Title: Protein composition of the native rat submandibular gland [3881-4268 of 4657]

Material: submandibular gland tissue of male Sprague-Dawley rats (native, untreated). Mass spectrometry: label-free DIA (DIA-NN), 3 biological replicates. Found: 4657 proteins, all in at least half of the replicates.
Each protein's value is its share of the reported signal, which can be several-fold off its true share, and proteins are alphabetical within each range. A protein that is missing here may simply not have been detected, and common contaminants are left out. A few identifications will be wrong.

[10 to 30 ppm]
Aars2 (Alanine--tRNA ligase, mitochondrial)
Abcb10 (ATP-binding cassette sub-family B member 10, mitochondrial)
Abcc1 (Multidrug resistance-associated protein 1)
Abhd4 ((Lyso)-N-acylphosphatidylethanolamine lipase)
Acox3 (Peroxisomal acyl-coenzyme A oxidase 3)
Adam17 (Disintegrin and metalloproteinase domain-containing protein 17)
Adcy6 (Adenylate cyclase type 6)
Ahctf1 (AT hook containing transcription factor 1)
Akap17a (A-kinase anchoring protein 17A)
Akt1 (RAC-alpha serine/threonine-protein kinase)
Ankrd13a (Ankyrin repeat domain 13a)
Ap3s2 (Adaptor related protein complex 3 subunit sigma 2)
Apbb1ip (Amyloid beta A4 precursor protein-binding family B member 1-interacting protein)
Aplp2 (Amyloid beta precursor like protein 2)
Arhgef11 (Rho guanine nucleotide exchange factor 11)
Arhgef28 (Rho guanine nucleotide exchange factor 28)
Arid1b (AT-rich interaction domain 1B)
Atf7ip (Activating transcription factor 7 interacting protein)
Atg4b (Cysteine protease ATG4B)
Atm (Serine-protein kinase ATM)
Atp6v1e1 (V-type proton ATPase subunit E 1)
Atp8a1
Atpaf2 (ATP synthase mitochondrial F1 complex assembly factor 2)
Atxn7l3b
B4galnt3 (Beta-1,4-N-acetylgalactosaminyltransferase)
Bak1
Bcl7c (BAF chromatin remodeling complex subunit BCL7C)
Bloc1s4 (Biogenesis of lysosomal organelles complex 1 subunit 4)
Bltp2 (Ribosomal protein S6 kinase related)
Bltp3a (Bridge-like lipid transfer protein family member 3A)
Blzf1 (Golgin-45)
Bop1 (Ribosome biogenesis protein BOP1)
Borcs5 (BLOC-1-related complex subunit 5)
Brd8 (Bromodomain-containing protein 8)
C10h17orf75 (Similar to human chromosome 17 open reading frame 75)
C1qb (Complement C1q subcomponent subunit B)
C8b (Complement component C8 beta chain)
C9h2orf72 (Similar to human chromosome 2 open reading frame 72)
Capn5 (Calpain-5)
Card6 (Caspase recruitment domain family, member 6)
Carmil1 (Capping protein regulator and myosin 1 linker 1)
Carnmt1 (Carnosine N-methyltransferase)
Caskin2 (Caskin-2)
Ccdc141 (Coiled-coil domain-containing protein 141)
Ccm2 (CCM2 scaffold protein)
Cd14 (Monocyte differentiation antigen CD14)
Cdc73 (Parafibromin)
Cep43 (Centrosomal protein 43)
Cfhr1 (Complement factor H-related 1)
Cldn8
Cmc2 (COX assembly mitochondrial protein)
Cops7b (COP9 signalosome subunit 7B)
Coq6 (Ubiquinone biosynthesis monooxygenase COQ6, mitochondrial)
Cpsf7 (Cleavage and polyadenylation specificity factor subunit 7)
Creb3l2 (Cyclic AMP-responsive element-binding protein 3-like protein 2)
Csnk2a2 (Casein kinase II subunit alpha)
Ctc1 (CST complex subunit CTC1)
Ctr9 (RNA polymerase-associated protein CTR9 homolog)
Ctu1 (Cytoplasmic tRNA 2-thiolation protein 1)
Cyp2d1 (Cytochrome P450 2D1)
Cyp2s1 (Cytochrome P450)
Daam1 (Disheveled-associated activator of morphogenesis 1)
Dars2 (Aspartate--tRNA ligase, mitochondrial)
Dbn1 (Drebrin)
Ddx39a (ATP-dependent RNA helicase DDX39A)
Decr2 (Peroxisomal 2,4-dienoyl-CoA reductase [(3E)-enoyl-CoA-producing])
Derl3 (Derlin)
Dffa (DNA fragmentation factor subunit alpha)
Dgka (Diacylglycerol kinase alpha)
Dimt1 (rRNA adenine N(6)-methyltransferase)
Dlg3 (Disks large homolog 3)
Dnajc21 (DnaJ heat shock protein family (Hsp40) member C21)
Dnm1 (Dynamin-1)
Dock4 (Dedicator of cytokinesis protein 4)
Dtd2 (D-aminoacyl-tRNA deacylase 2)
Dym (Dymeclin)
Dynlt1 (Dynein light chain Tctex-type 1)
Efemp1 (EGF-containing fibulin-like extracellular matrix protein 1)
Eif2b2 (Translation initiation factor eIF2B subunit beta)
Eif2d (Eukaryotic translation initiation factor 2D)
Eif3m (Eukaryotic translation initiation factor 3, subunit M)
Eif4e2 (Cholinergic receptor nicotinic gamma subunit)
Epm2aip1 (EPM2A interacting protein 1)
Erc1 (ELKS/Rab6-interacting/CAST family member 1)
Etv6 (ETS variant transcription factor 6)
Exog (Nuclease EXOG, mitochondrial)
Exosc2 (Exosome complex component RRP4)
Exosc6 (Exosome complex component MTR3)
Fam221a (Protein FAM221A)
Fam8a1 (Family with sequence similarity 8, member A1)
Fbp1 (Fructose-1,6-bisphosphatase 1)
Fermt3 (FERM domain containing kindlin 3)
Foxc1
Frmd8 (FERM domain-containing protein 8)
G6pc1 (Proteasome activator complex subunit 3)
Gabpa (GA-binding protein alpha chain)
Gap43 (Neuromodulin)
Gfm2 (Ribosome-releasing factor 2, mitochondrial)
Ghitm (Growth hormone-inducible transmembrane protein)
Gmpr2 (GMP reductase)
Gnao1 (Guanine nucleotide-binding protein G(o) subunit alpha)
Gnmt (Glycine N-methyltransferase)
Gnptab (N-acetylglucosamine-1-phosphotransferase subunits alpha/beta)
Golm1 (Golgi membrane protein 1)
Gpalpp1 (GPALPP motifs-containing protein 1)
Grb7 (Growth factor receptor-bound protein 7)
Grk2 (Beta-adrenergic receptor kinase 1)
Gtpbp3 (5-taurinomethyluridine-[tRNA] synthase subunit GTPB3, mitochondrial)
H1f10 (H1.10 linker histone)
Hdhd3 (Haloacid dehalogenase-like hydrolase domain-containing protein 3)
Hdhd5 (Haloacid dehalogenase-like hydrolase domain-containing 5)
Hs2st1 (Heparan sulfate 2-O-sulfotransferase 1)
Hspa4l (Heat shock 70 kDa protein 4L)
Htatsf1 (17S U2 SnRNP complex component HTATSF1)
Il6st (Interleukin-6 receptor subunit beta)
Inmt (Indolethylamine N-methyltransferase)
Ints13 (Integrator complex subunit 13)
Ints4 (Integrator complex subunit 4)
Irf3 (Interferon regulatory factor 3)
Irf6 (Interferon regulatory factor 6)
Itm2b (Integral membrane protein 2B)
Klkb1 (Plasma kallikrein)
Kras (GTPase KRas)
Larp7 (La-related protein 7)
Lars2 (leucine--tRNA ligase)
Lipt1 (Lipoyl amidotransferase LIPT1, mitochondrial)
Llgl1 (Lethal(2) giant larvae protein homolog 1)
Lrch3 (Leucine rich repeats and calponin homology domain containing 3)
Lrch4 (Leucine rich repeats and calponin homology domain containing 4)
Man2b2 (Ab2-450)
Map2k3 (mitogen-activated protein kinase kinase)
Map2k6 (mitogen-activated protein kinase kinase)
Mcm5 (DNA replication licensing factor MCM5)
Mff (Mitochondrial fission factor)
Mfsd4b1
Mink1 (Misshapen-like kinase 1)
Mkrn1 (RING-type E3 ubiquitin transferase)
Mlst8 (Target of rapamycin complex subunit LST8)
Mocs1 (Molybdenum cofactor biosynthesis protein 1)
Mocs3 (Adenylyltransferase and sulfurtransferase MOCS3)
Mrpl10 (Large ribosomal subunit protein uL10m)
Mrpl15 (Large ribosomal subunit protein uL15m)
Mrpl3 (Large ribosomal subunit protein uL3m)
Mrpl47 (Large ribosomal subunit protein uL29m)
Mrpl9 (Large ribosomal subunit protein bL9m)
Mrps18b (Small ribosomal subunit protein mS40)
Mrps26 (Small ribosomal subunit protein mS26)
Mrps30 (Mitochondrial ribosomal protein S30)
Mrto4 (Ribosome assembly factor mrt4)
Msrb2 (Methionine-R-sulfoxide reductase B2, mitochondrial)
Mthfs (5-formyltetrahydrofolate cyclo-ligase)
Mtus1 (Growth factor inhibitor)
Naa15 (N(alpha)-acetyltransferase 15, NatA auxiliary subunit)
Naa30 (N-alpha-acetyltransferase 30)
Ncor2 (Nuclear receptor co-repressor 2)
Ndc1 (Nucleoporin NDC1)
Ngef (Ephexin-1)
Nisch (Nischarin)
Nol9 (Polynucleotide 5'-hydroxyl-kinase NOL9)
Nop16 (Nucleolar protein 16)
Nos1ap (Nitric oxide synthase 1 adaptor protein)
Nsd3 (Nuclear receptor binding SET domain protein 3)
Nub1 (NEDD8 ultimate buster 1)
Nudt2 (Bis(5'-nucleosyl)-tetraphosphatase [asymmetrical])
Nudt8
Nufip2 (Nuclear FMR1 interacting protein 2)
Nxf1 (Nuclear RNA export factor 1)
Osbpl11 (Oxysterol-binding protein)
Pals1 (Protein PALS1)
Pank4 (4'-phosphopantetheine phosphatase)
Papln (Papilin)
Parp10 (Poly [ADP-ribose] polymerase)
Pex1 (Peroxisomal ATPase PEX1)
Pgghg (Protein-glucosylgalactosylhydroxylysine glucosidase)
Pglyrp2 (Peptidoglycan recognition protein 2)
Phkb (Phosphorylase b kinase regulatory subunit)
Pigt (Phosphatidylinositol glycan anchor biosynthesis, class T)
Pik3r4 (Phosphoinositide 3-kinase regulatory subunit 4)
Pitpnc1 (Cytoplasmic phosphatidylinositol transfer protein 1)
Plekhf2 (Pleckstrin homology domain-containing family F member 2)
Pold2 (DNA polymerase delta subunit 2)
Polr2e (DNA-directed RNA polymerases I, II, and III subunit RPABC1)
Ppm1f (Protein phosphatase 1F)
Ppp1r11 (E3 ubiquitin-protein ligase PPP1R11)
Ppp1r12c (Protein phosphatase 1 regulatory subunit)
Ppp4r3a (SMEK homolog 1)
Ppp6r2 (Protein phosphatase 6, regulatory subunit 2)
Prp4k (Serine/threonine-protein kinase PRP4 homolog)
Prpsap1 (Phosphoribosyl pyrophosphate synthase-associated protein 1)
Prrc2b (Proline-rich coiled-coil 2B)
Prune1 (Exopolyphosphatase PRUNE1)
Psmd11 (26S proteasome non-ATPase regulatory subunit 11)
Psmd6 (26S proteasome non-ATPase regulatory subunit 6)
Psme4 (Proteasome activator complex subunit 4)
Ptp4a1 (Protein tyrosine phosphatase type IVA 1)
R3hcc1 (R3H domain and coiled-coil containing 1)
Rab31 (Ras-related protein Rab-31)
Rab4a (Ras-related protein Rab-4A)
Rabggta (Geranylgeranyl transferase type-2 subunit alpha)
Rai14 (Ankycorbin)
Ranbp9 (RAN binding protein 9)
Rcn2 (Reticulocalbin-2)
Retsat (All-trans-retinol 13,14-reductase)
Rgcc (Regulator of cell cycle RGCC)
Rmdn2 (Regulator of microtubule dynamics protein 2)
Rpa2 (Replication protein A 32 kDa subunit)
Rps6kb2 (Ribosomal protein S6 kinase beta-2)
Rptor (Regulatory-associated protein of mTOR)
Rraga (Ras-related GTP-binding protein A)
Rsf1 (Remodeling and spacing factor 1)
Rtf1 (RNA polymerase-associated protein RTF1 homolog)
Rtn1 (Reticulon-1)
Saal1 (Protein SAAL1)
Sars2 (Serine--tRNA ligase, mitochondrial)
Scarb1 (Scavenger receptor class B member 1)
Scg2 (Secretogranin-2)
Sdsl (Serine dehydratase-like)
Sema4b (Semaphorin 4B)
Septin4 (Septin-4)
Sh2b1 (SH2B adapter protein 1)
Sh3kbp1 (SH3 domain-containing kinase-binding protein 1)
Shoc2 (Leucine-rich repeat protein SHOC-2)
Shpk (Sedoheptulokinase)
Sigirr (Single Ig IL-1-related receptor)
Slc12a9 (Solute carrier family 12 member 9)
Slc26a2 (Sulfate transporter)
Slc27a3 (long-chain-fatty-acid--CoA ligase)
Slc2a4 (Solute carrier family 2, facilitated glucose transporter member 4)
Slc35a3 (UDP-N-acetylglucosamine transporter)
Slc4a1ap (Solute carrier family 4 member 1 adaptor protein)
Slc6a2 (Transporter)
Smpd2 (Sphingomyelin phosphodiesterase 2)
Smpd4 (Sphingomyelin phosphodiesterase 4)
Smpdl3a (Cyclic GMP-AMP phosphodiesterase SMPDL3A)
Smtn (Smoothelin)
Snta1 (Alpha-1-syntrophin)
Snx33 (Sorting nexin)
Sowahc (Sosondowah ankyrin repeat domain family member C)
Spdef (SAM pointed domain-containing Ets transcription factor)
Spg7 (Mitochondrial inner membrane m-AAA protease component paraplegin)
Spin1 (Spindlin-1)
Srek1 (Splicing regulatory glutamic acid and lysine rich protein 1)
Srr (Serine racemase)
Sun1 (Sad1 and UNC84 domain containing 1)
Sympk (Symplekin scaffold protein)
Synpo (Synaptopodin)
Synpo2 (Synaptopodin-2)
Tap1 (Antigen peptide transporter 1)
Tbl1xr1 (F-box-like/WD repeat-containing protein TBL1XR1)
Tbl3 (Transducin beta-like protein 3)
Tdrd3 (Tudor domain-containing protein 3)
Tecpr1 (Tectonin beta-propeller repeat-containing protein 1)
Thbs1 (Thrombospondin-1)
Thoc1 (THO complex subunit 1)
Thoc2 (THO complex subunit 2)
Thtpa (Thiamine-triphosphatase)
Timm22 (Mitochondrial import inner membrane translocase subunit Tim22)
Tmem168 (Transmembrane protein 168)
Tmem223 (Transmembrane protein 223)
Tp53rkb (non-specific serine/threonine protein kinase)
Tpmt (Thiopurine S-methyltransferase)
Trappc13 (Trafficking protein particle complex subunit 13)
Triobp (TRIO and F-actin binding protein)
Tsn (Translin)
Tyw1 (tRNA 4-demethylwyosine synthase (AdoMet-dependent))
Uprt (Uracil phosphoribosyltransferase homolog)
Vkorc1l1 (Vitamin K epoxide reductase complex subunit 1-like protein 1)
Vps39 (VPS39 subunit of HOPS complex)
Vps54 (Vacuolar protein sorting-associated protein 54)
Wdr4 (WD repeat domain 4)
Wdr44 (WD repeat-containing protein 44)
Wdr81 (WD repeat-containing protein 81)
Wdr82 (WD repeat domain 82)
Wrnip1 (ATPase WRNIP1)
Xpo7 (Exportin 7)
Xrn1 (5'-3' exoribonuclease 1)
Zbtb20 (Zinc finger and BTB domain containing 20)
Zc3h7b (Zinc finger CCCH-type containing 7B)
Zc3hc1 (Zc3hc1 protein)
Zcchc8 (Zinc finger CCHC domain-containing protein 8)
Zfp326 (DBIRD complex subunit ZNF326)
Zfp330 (Zinc finger protein 330)
Zfr (Zinc finger RNA-binding protein)
Znf830 (Zinc finger protein 830)
Zzef1 (Zinc finger ZZ-type and EF-hand domain containing 1)

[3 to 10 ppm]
Agap1 (Arf-GAP with GTPase, ANK repeat and PH domain-containing protein 1)
Agap3 (ArfGAP with GTPase domain, ankyrin repeat and PH domain 3)
Arrdc1 (Arrestin domain-containing protein 1)
Atg2b (Autophagy related 2B)
Atpaf1 (ATP synthase mitochondrial F1 complex assembly factor 1)
Aven (Apoptosis and caspase activation inhibitor)
Bet1 (BET1 homolog)
Cadm3 (Cell adhesion molecule 3)
Cbfb (Core-binding factor subunit beta)
Ccny (Cyclin Y)
Cd248 (Endosialin)
Cdipt (CDP-diacylglycerol--inositol 3-phosphatidyltransferase)
Cdk5 (Cyclin-dependent kinase 5)
Celsr1 (Cadherin EGF LAG seven-pass G-type receptor 1)
Cnrip1 (CB1 cannabinoid receptor-interacting protein 1)
Coa4
Col11a1 (Collagen alpha-1(XI) chain)
Cpb2 (Carboxypeptidase B2)
Ctnnbl1 (Beta-catenin-like protein 1)
Cul4b (Cullin-4B)
Cul5 (Cullin-5)
Dcakd (Dephospho-CoA kinase domain-containing protein)
Dhx16 (Pre-mRNA-splicing factor ATP-dependent RNA helicase DHX16)
Dph2 (2-(3-amino-3-carboxypropyl)histidine synthase subunit 2)
Elovl5 (Very long chain fatty acid elongase 5)
Epb41l4b (Band 4.1-like protein 4B)
Epdr1 (Mammalian ependymin-related protein 1)
Ern1 (Serine/threonine-protein kinase/endoribonuclease IRE1)
Esrp2 (Epithelial splicing regulatory protein 2)
Fads2 (Acyl-CoA 6-desaturase)
Fbxo3 (F-box only protein 3)
Fbxo30 (F-box only protein 30)
Fntb (Protein farnesyltransferase subunit beta)
Gcnt3 (Beta-1,3-galactosyl-O-glycosyl-glycoprotein beta-1,6-N-acetylglucosaminyltransferase 3)
Gls (Glutaminase kidney isoform, mitochondrial)
Hacd2 (Very-long-chain (3R)-3-hydroxyacyl-CoA dehydratase)
Hook2 (Hook microtubule-tethering protein 2)
Ints1 (Integrator complex subunit 1)
Isoc2 (Isochorismatase domain-containing protein 2)
Kpna2 (Importin subunit alpha)
Ldlrap1 (Low density lipoprotein receptor adapter protein 1)
Lonp2 (Lon protease homolog 2, peroxisomal)
Lysmd3 (LysM and putative peptidoglycan-binding domain-containing protein 3)
Magix (PDZ domain-containing protein MAGIX)
Mrpl27 (Mitochondrial ribosomal protein L27)
Mrrf (Ribosome-recycling factor, mitochondrial)
Mycbp2 (E3 ubiquitin-protein ligase MYCBP2)
Naa25 (N-alpha-acetyltransferase 25, NatB auxiliary subunit)
Nav2 (Neuron navigator 2)
Nectin4 (Nectin-4)
Nelfe (Negative elongation factor E)
Pak1 (Serine/threonine-protein kinase PAK 1)
Palm (Paralemmin-1)
Pard3 (Partitioning defective 3 homolog)
Parp12 (Protein mono-ADP-ribosyltransferase PARP12)
Paxbp1 (PAX3 and PAX7 binding protein 1)
Pik3c2a (Phosphatidylinositol 4-phosphate 3-kinase C2 domain-containing subunit alpha)
Plin4 (Perilipin 4)
Plpp1 (Phospholipid phosphatase 1)
Poglut3 (Protein O-glucosyltransferase 3)
Ppil2 (Peptidylprolyl isomerase like 2)
Ppp1r10 (Serine/threonine-protein phosphatase 1 regulatory subunit 10)
Prorsd1 (PrdX deacylase domain-containing protein 1)
Pxdn (Peroxidasin)
Rbm27 (RNA binding motif protein 27)
Rbsn (Rabenosyn, RAB effector)
Renbp (N-acylglucosamine 2-epimerase)
Rnf2 (E3 ubiquitin-protein ligase RING2)
Rnf31 (RBR-type E3 ubiquitin transferase)
Rnf39 (RING finger protein 39)
Rras2 (RAS related 2)
Rrs1 (Ribosome biogenesis regulatory protein homolog)
Rtkn (Rhotekin)
Sbspon (Somatomedin B and thrombospondin, type 1 domain containing)
Scara5 (Scavenger receptor class A, member 5)
Secisbp2 (Selenocysteine insertion sequence-binding protein 2)
Sf3b4 (Splicing factor 3B subunit 4)
Sirpa (Tyrosine-protein phosphatase non-receptor type substrate 1)
Slc25a29 (Mitochondrial basic amino acids transporter)
Smarcc1 (SWI/SNF related, matrix associated, actin dependent regulator of chromatin, subfamily c, member 1)
Smug1 (Single-strand selective monofunctional uracil-DNA glycosylase)
Sox10 (Transcription factor SOX-10)
Spta1 (Spectrin alpha chain, erythrocytic 1)
Sptlc1 (Serine palmitoyltransferase 1)
Sptlc2 (Serine palmitoyltransferase 2)
Stab1 (Stabilin 1)
Stau1 (Double-stranded RNA-binding protein Staufen homolog 1)
Syne2 (Nesprin-2)
Tatdn1 (Deoxyribonuclease TATDN1)
Tmem106b (Transmembrane protein 106B)
Tmem259 (Transmembrane protein 259)
Trappc2l (Trafficking protein particle complex subunit 2-like protein)
Trim24 (RING-type E3 ubiquitin transferase)
Trim3 (Tripartite motif-containing protein 3)
Tsc22d3
Ubac1 (Ubiquitin-associated domain-containing protein 1)
Ube2o ((E3-independent) E2 ubiquitin-conjugating enzyme)
Vangl1 (Vang-like protein)
Washc3 (WASH complex subunit 3)
Washc4 (WASH complex subunit 4)
Yrdc (Threonylcarbamoyl-AMP synthase)
Zfp638 (Zinc finger protein 638)
Zw10 (Centromere/kinetochore protein zw10 homolog)